## Ala-Phe

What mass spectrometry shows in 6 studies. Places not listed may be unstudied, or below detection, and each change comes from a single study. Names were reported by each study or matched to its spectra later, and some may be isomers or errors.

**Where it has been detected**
- plant tissue (Astragalus membranaceus)  1 study
- cultured cells (Eggerthella lenta)  1 study
- cultured cells (Fusobacterium nucleatum)  1 study
- jejunum lumen (Homo sapiens)  1 study
- cecal contents (Mus musculus)  1 study
- cecal contents (Mus musculus with Eggerthella lenta)  1 study
- large intestine contents (Mus musculus)  1 study
- large intestine contents (Mus musculus with Eggerthella lenta)  1 study
- small intestine contents (Mus musculus)  1 study
- small intestine contents (Mus musculus with Eggerthella lenta)  1 study
- plant tissue (Pinellia ternata)  1 study
- plant tissue (Stemona japonica)  1 study
- cultured cells (Veillonella parvula)  1 study
- small intestine lumen (microbial community with Homo sapiens)  1 study
- stool (microbial community with Homo sapiens)  1 study
- feces (microbial community with Homo sapiens)  1 study

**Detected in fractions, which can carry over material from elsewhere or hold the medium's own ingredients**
- cultured cells, culture medium (Veillonella parvula)  1 study

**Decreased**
- anaerobic liquid cultures of Eggerthella lenta (cells and medium) | 48 h vs 6 h of growth in BHI-R medium | 2.8× (n=3)
- anaerobic liquid cultures of Eggerthella lenta (cells and medium) | 48 h vs 6 h of growth in CHG-R medium | 3.5× (n=3)
- anaerobic liquid cultures of Eggerthella lenta (cells and medium) | 48 h vs 6 h of growth in Gifu-R medium | 2.1× (n=3)
- anaerobic liquid cultures of Eggerthella lenta (cells and medium) | 48 h vs 6 h of growth in Mega-R medium | 2.1× (n=3)